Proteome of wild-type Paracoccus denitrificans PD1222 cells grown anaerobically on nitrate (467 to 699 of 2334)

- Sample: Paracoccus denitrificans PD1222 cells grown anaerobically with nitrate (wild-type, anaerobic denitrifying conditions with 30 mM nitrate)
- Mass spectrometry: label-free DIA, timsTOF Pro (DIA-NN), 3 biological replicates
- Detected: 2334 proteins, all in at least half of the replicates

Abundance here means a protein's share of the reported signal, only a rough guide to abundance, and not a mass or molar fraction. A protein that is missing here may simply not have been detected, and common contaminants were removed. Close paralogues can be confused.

rank	gene	protein	share (%)
467	Pden_2411	Outer membrane efflux protein	0.031
468	Pden_1942	SH3-like domain-containing protein	0.031
469	Pden_1255	Short-chain dehydrogenase/reductase SDR	0.031
470	Pden_1395	Aminotransferase, class V	0.031
471	Pden_2187	D-lactate dehydrogenase (Cytochrome)	0.031
472	rpoD	RNA polymerase sigma factor RpoD	0.031
473	Pden_2912	Replication protein, putative	0.031
474	rplM	Large ribosomal subunit protein uL13	0.031
475	Pden_3964	Iron-regulated ABC transporter membrane component SufB	0.031
476	gatB	Aspartyl/glutamyl-tRNA(Asn/Gln) amidotransferase subunit B	0.031
477	Pden_1926	SlyX family protein	0.031
478	Pden_1895	DUF177 domain-containing protein	0.03
479	tolB	Tol-Pal system protein TolB	0.03
480	rpmA	Large ribosomal subunit protein bL27	0.03
481	leuC	3-isopropylmalate dehydratase large subunit	0.03
482	mreB	Cell shape-determining protein MreB	0.03
483	trpA	Tryptophan synthase alpha chain	0.03
484	trpB	Tryptophan synthase beta chain	0.03
485	ureE	Urease accessory protein UreE	0.03
486	glcB	Malate synthase G	0.03
487	Pden_3678	Homoserine dehydrogenase	0.03
488	argD	Acetylornithine aminotransferase	0.03
489	prfB	Peptide chain release factor 2	0.03
490	Pden_0041	Glycine oxidase	0.03
491	Pden_1876	Fructose-1,6-bisphosphatase	0.03
492	cysQ	3'(2'),5'-bisphosphate nucleotidase CysQ	0.03
493	Pden_2297	Alpha-D-glucosyl-1-phosphate uridylyltransferase	0.03
494	Pden_3908	LpxI family protein	0.03
495	recA	Protein RecA	0.03
496	glmU	Bifunctional protein GlmU	0.029
497	Pden_4065	Uncharacterized protein	0.029
498	trpS	Tryptophan--tRNA ligase	0.029
499	trmB	tRNA (guanine-N(7)-)-methyltransferase	0.029
500	folD1/folD2	Bifunctional protein FolD 1	0.029
501	Pden_4173	TonB-dependent receptor	0.029
502	Pden_1307	Peptidase inhibitor I78 family protein	0.029
503	Pden_0808	Colicin import membrane protein	0.029
504	serS	Serine--tRNA ligase	0.029
505	hslU	ATP-dependent protease ATPase subunit HslU	0.029
506	Pden_0960	Polyhydroxyalkonate synthesis repressor, PhaR	0.029
507	Pden_4022	Redoxin domain protein	0.028
508	Pden_1941	Glyoxylate reductase	0.028
509	Pden_0896	DUF4167 domain-containing protein	0.028
510	hisS	Histidine--tRNA ligase	0.028
511	pheS	Phenylalanine--tRNA ligase alpha subunit	0.028
512	Pden_1905	Probable transcriptional regulatory protein Pden_1905	0.028
513	Pden_1893	Peptide-methionine (R)-S-oxide reductase	0.028
514	Pden_0424	Tetratricopeptide TPR_2 repeat protein	0.028
515	Pden_2711	DUF3775 domain-containing protein	0.028
516	Pden_4745	Sel1 domain protein repeat-containing protein	0.028
517	Pden_2224	Malate dehydrogenase (Oxaloacetate-decarboxylating) (NADP(+))., Phosphate acetyltransferase	0.028
518	Pden_2726	L-isoaspartyl protein carboxyl methyltransferase	0.028
519	fabH	Beta-ketoacyl-[acyl-carrier-protein] synthase III	0.028
520	Pden_4673	Band 7 protein	0.027
521	dnaJ	Chaperone protein DnaJ	0.027
522	Pden_0038	Thiamine-phosphate diphosphorylase	0.027
523	rne	Ribonuclease E	0.027
524	ychF	Ribosome-binding ATPase YchF	0.027
525	pheT	Phenylalanine--tRNA ligase beta subunit	0.027
526	Pden_1359	Pseudoazurin	0.027
527	thiG	Thiazole synthase	0.027
528	Pden_2771	5'-nucleotidase, lipoprotein e(P4) family	0.027
529	Pden_0516	Sarcosine oxidase, gamma subunit	0.027
530	rpsL	Small ribosomal subunit protein uS12	0.027
531	selD	Selenide, water dikinase	0.027
532	Pden_1237	SseB protein N-terminal domain-containing protein	0.027
533	Pden_4215	NosL family protein	0.027
534	Pden_2691	ABC_trans_aux domain-containing protein	0.027
535	Pden_2002	Lipid A ABC exporter family, fused ATPase and inner membrane subunits	0.026
536	Pden_3707	TerB domain-containing protein	0.026
537	Pden_2958	Transcriptional regulator, BadM/Rrf2 family	0.026
538	Pden_4401	Uncharacterized protein UPF0065	0.026
539	Pden_3294	Heavy metal transport/detoxification protein	0.026
540	Pden_2336	Methyltransf_30 domain-containing protein	0.026
541	truB	tRNA pseudouridine synthase B	0.026
542	Pden_2549	Corrinoid adenosyltransferase	0.026
543	Pden_3671	Protease FtsH subunit HflC	0.026
544	Pden_2518	Iojap-like protein	0.026
545	Pden_2781	Two component transcriptional regulator, Fis family	0.026
546	Pden_4217	ABC transporter related protein	0.026
547	mraZ	Transcriptional regulator MraZ	0.026
548	Pden_2672	Aminotransferase	0.026
549	nusG	Transcription termination/antitermination protein NusG	0.026
550	gfa	Glutathione-dependent formaldehyde-activating enzyme	0.026
551	Pden_4377	Ribonucleoside-diphosphate reductase	0.026
552	gyrA	DNA gyrase subunit A	0.025
553	Pden_0539	Signal transduction histidine kinase regulating citrate/malate metabolism	0.025
554	Pden_2603	PTS IIA-like nitrogen-regulatory protein PtsN	0.025
555	proA	Gamma-glutamyl phosphate reductase	0.025
556	Pden_2955	Carboxynorspermidine dehydrogenase	0.025
557	ccoP	Cbb3-type cytochrome c oxidase subunit CcoP	0.025
558	Pden_0425	Electron transfer flavoprotein-ubiquinone oxidoreductase	0.025
559	Pden_1269	DUF2155 domain-containing protein	0.024
560	rplS	Large ribosomal subunit protein bL19	0.024
561	Pden_0945	Substrate-binding region of ABC-type glycine betaine transport system	0.024
562	Pden_3694	CBS domain containing protein	0.024
563	Pden_2839	META domain-containing protein	0.024
564	Pden_0590	Membrane protein involved in aromatic hydrocarbon degradation	0.024
565	Pden_2948	Antifreeze protein, type I	0.024
566	Pden_3586	Transglutaminase domain protein	0.024
567	glmM	Phosphoglucosamine mutase	0.024
568	Pden_2663	Acetyl-CoA acetyltransferase	0.024
569	lon	Lon protease	0.024
570	Pden_4109	Putative sulfonate/nitrate transport system substrate-binding protein	0.024
571	Pden_2263	DNA-binding protein	0.024
572	rpiA	Ribose-5-phosphate isomerase A	0.024
573	Pden_3840	ParB/Sulfiredoxin domain-containing protein	0.024
574	murE	UDP-N-acetylmuramoyl-L-alanyl-D-glutamate--2,6-diaminopimelate ligase	0.024
575	ftsY	Signal recognition particle receptor FtsY	0.024
576	Pden_0089	DUF4910 domain-containing protein	0.023
577	Pden_2941	Efflux transporter, RND family, MFP subunit	0.023
578	Pden_1958	UPF0262 protein Pden_1958	0.023
579	Pden_1807	Extracellular solute-binding protein, family 5	0.023
580	pyrE	Orotate phosphoribosyltransferase	0.023
581	leuS	Leucine--tRNA ligase	0.023
582	leuA	2-isopropylmalate synthase	0.023
583	Pden_4416	Succinate semialdehyde dehydrogenase	0.023
584	glmS	Glutamine--fructose-6-phosphate aminotransferase [isomerizing]	0.023
585	glyS	Glycine--tRNA ligase beta subunit	0.023
586	Pden_0399	Farnesyl-diphosphate synthase	0.023
587	Pden_1324	Oligopeptide/dipeptide ABC transporter, ATPase subunit	0.023
588	ubiX	Flavin prenyltransferase UbiX	0.023
589	Pden_4712	Cell division inhibitor MinD	0.023
590	secD	Protein translocase subunit SecD	0.023
591	Pden_0011	dITP/XTP pyrophosphatase	0.023
592	Pden_2820	RNA polymerase sigma factor	0.023
593	Pden_3193	Putative plasmid stabilization protein	0.023
594	purU	Formyltetrahydrofolate deformylase	0.023
595	Pden_1651	Enoyl-[acyl-carrier-protein] reductase	0.023
596	Pden_2143	Serine-type D-Ala-D-Ala carboxypeptidase	0.023
597	ffh	Signal recognition particle protein	0.023
598	potA	Spermidine/putrescine import ATP-binding protein PotA	0.023
599	Pden_3792	DSBA oxidoreductase	0.022
600	fabZ	3-hydroxyacyl-[acyl-carrier-protein] dehydratase FabZ	0.022
601	Pden_2812	Transcriptional regulator, BadM/Rrf2 family	0.022
602	valS	Valine--tRNA ligase	0.022
603	Pden_0040	Thiamine biosynthesis protein ThiS	0.022
604	Pden_3822	2-hydroxychromene-2-carboxylate isomerase	0.022
605	Pden_2822	Response regulator receiver protein	0.022
606	Pden_0024	SRPBCC family protein	0.022
607	Pden_1327	Binding-protein-dependent transport systems inner membrane component	0.022
608	Pden_4135	YjbF family lipoprotein	0.022
609	Pden_1875	BolA family protein	0.022
610	rnd	Ribonuclease D	0.022
611	Pden_4041	Arsenate reductase related protein	0.022
612	cysD	Sulfate adenylyltransferase subunit 2	0.022
613	nirC	Cytochrome c55X	0.022
614	ureG	Urease accessory protein UreG	0.021
615	Pden_4500	Polyphosphate kinase	0.021
616	Pden_1557	Riboflavin synthase, alpha subunit	0.021
617	Pden_2258	DUF1013 domain-containing protein	0.021
618	Pden_0797	Calcium-binding protein	0.021
619	Pden_1653	Lytic murein transglycosylase	0.021
620	bipA	50S ribosomal subunit assembly factor BipA	0.021
621	Pden_2242	DUF5333 domain-containing protein	0.021
622	Pden_1667	ABC transporter related protein	0.021
623	gyrB	DNA gyrase subunit B	0.021
624	Pden_0612	DUF924 domain-containing protein	0.021
625	gpmI	2,3-bisphosphoglycerate-independent phosphoglycerate mutase	0.021
626	lpxD	UDP-3-O-acylglucosamine N-acyltransferase	0.021
627	Pden_0731	Glycine cleavage T protein (Aminomethyl transferase)	0.021
628	Pden_2257	Succinate semialdehyde dehydrogenase	0.021
629	gltX2	Glutamate--tRNA ligase 2	0.021
630	Pden_0935	Glyoxalase/bleomycin resistance protein/dioxygenase	0.021
631	Pden_3557	DegT/DnrJ/EryC1/StrS aminotransferase	0.021
632	Pden_2285	Substrate-binding region of ABC-type glycine betaine transport system	0.02
633	Pden_1396	Glutamine amidotransferase class-I	0.02
634	Pden_2209	Transcriptional regulator, AsnC family	0.02
635	Pden_3615	Glyoxalase/bleomycin resistance protein/dioxygenase	0.02
636	rplB	Large ribosomal subunit protein uL2	0.02
637	Pden_4130	Histidine kinase	0.02
638	gatA	Glutamyl-tRNA(Gln) amidotransferase subunit A	0.02
639	thrS	Threonine--tRNA ligase	0.02
640	Pden_3901	ATPase associated with various cellular activities, AAA_3	0.02
641	Pden_4513	Short chain enoyl-CoA hydratase	0.02
642	Pden_4455	Response regulator receiver and ANTAR domain protein	0.02
643	Pden_4463	Adenylosuccinate lyase	0.019
644	Pden_2500	DUF484 family protein	0.019
645	coaBC	Coenzyme A biosynthesis bifunctional protein CoaBC	0.019
646	Pden_0037	UBA/THIF-type NAD/FAD binding protein	0.019
647	Pden_1649	3-hydroxyacyl-[acyl-carrier-protein] dehydratase FabA	0.019
648	Pden_4244	Asparaginase	0.019
649	Pden_3610	CsbD family protein	0.019
650	Pden_2255	D-galactarate dehydratase	0.019
651	Pden_0073	Cobyrinic acid a,c-diamide synthase	0.019
652	Pden_2175	Putative NAD(P)H nitroreductase	0.019
653	Pden_0548	ATPase associated with various cellular activities, AAA_5	0.019
654	Pden_3686	Uncharacterized protein	0.019
655	Pden_3689	Alanine racemase	0.019
656	Pden_4819	Thiolase	0.019
657	Pden_1418	MazG family protein	0.019
658	Pden_1355	Methionine synthase (B12-independent)	0.019
659	Pden_2567	Periplasmic binding protein	0.019
660	ccmG	Thiol:disulfide interchange protein DsbE homolog	0.019
661	Pden_0492	NAD-dependent epimerase/dehydratase	0.019
662	Pden_3540	TRAP dicarboxylate transporter-DctP subunit	0.019
663	Pden_0129	T6SS Transcription factor RovC-like DNA binding domain-containing protein	0.018
664	clpB	Chaperone protein ClpB	0.018
665	rpe	Ribulose-phosphate 3-epimerase	0.018
666	Pden_1652	Hydrolase or acyltransferase	0.018
667	hisA	1-(5-phosphoribosyl)-5-[(5-phosphoribosylamino)methylideneamino] imidazole-4-carboxamide isomerase	0.018
668	Pden_3552	ATP-dependent carboxylate-amine ligase domain protein, ATP-grasp	0.018
669	nrdR	Transcriptional repressor NrdR	0.018
670	purC	Phosphoribosylaminoimidazole-succinocarboxamide synthase	0.018
671	gshB	Glutathione synthetase	0.018
672	argS	Arginine--tRNA ligase	0.018
673	Pden_4888	Substrate-binding region of ABC-type glycine betaine transport system	0.018
674	hisD	Histidinol dehydrogenase	0.018
675	Pden_2228	Beta-lactamase domain protein	0.018
676	argF	Ornithine carbamoyltransferase	0.018
677	Pden_2745	Multiple monosaccharide-binding protein	0.018
678	Pden_0028	MSP domain-containing protein	0.018
679	argC	N-acetyl-gamma-glutamyl-phosphate reductase	0.018
680	Pden_3599	Uncharacterized protein	0.018
681	Pden_3695	GCN5-related N-acetyltransferase	0.018
682	Pden_2753	5-carboxymethyl-2-hydroxymuconate delta-isomerase	0.018
683	dctA	C4-dicarboxylate transport protein	0.018
684	Pden_2374	Two component transcriptional regulator, winged helix family	0.017
685	Pden_0798	Probable branched-chain-amino-acid aminotransferase	0.017
686	obg	GTPase Obg	0.017
687	Pden_4202	Hemin-degrading family protein	0.017
688	Pden_5127	Transcriptional regulator, Fis family	0.017
689	Pden_4375	Glutaredoxin-like protein NrdH	0.017
690	Pden_2245	Uncharacterized protein	0.017
691	dapA	4-hydroxy-tetrahydrodipicolinate synthase	0.017
692	Pden_0510	Putative pre-16S rRNA nuclease	0.017
693	Pden_2319	Methylenetetrahydrofolate reductase	0.017
694	Pden_0325	HutD family protein	0.017
695	kdsA	2-dehydro-3-deoxyphosphooctonate aldolase	0.017
696	Pden_4378	Ribonucleoside-diphosphate reductase subunit beta	0.017
697	Pden_2341	Molybdopterin synthase subunit MoaD	0.017
698	Pden_2043	GcrA cell cycle regulator	0.017
699	Pden_4429	Alpha-1,4 glucan phosphorylase	0.017